== PE O-42:10 ==

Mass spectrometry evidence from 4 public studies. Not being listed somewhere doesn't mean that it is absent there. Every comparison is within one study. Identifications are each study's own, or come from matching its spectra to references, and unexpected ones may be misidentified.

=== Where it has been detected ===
• hepatocytes (Homo sapiens); 1 study
• brain (Mus musculus); 1 study
• ear skin (Mus musculus); 1 study
• liver (Mus musculus); 1 study
• testis (Mus musculus); 1 study
• white adipose tissue (Mus musculus); 1 study
• cerebral cortex (Mus musculus); 1 study
• cerebellum (Mus musculus); 1 study
• hippocampus (Mus musculus); 1 study
• hypothalamus (Mus musculus); 1 study
• medulla (Mus musculus); 1 study
• midbrain (Mus musculus); 1 study
• olfactory bulb (Mus musculus); 1 study
• pons (Mus musculus); 1 study
• thalamus (Mus musculus); 1 study
• basal ganglia (Mus musculus); 1 study
• heart (Mus musculus); 1 study

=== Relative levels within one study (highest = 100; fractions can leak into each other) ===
• Mus musculus: olfactory bulb 100, cerebellum 88, cerebral cortex 85, hippocampus 83, down to medulla 31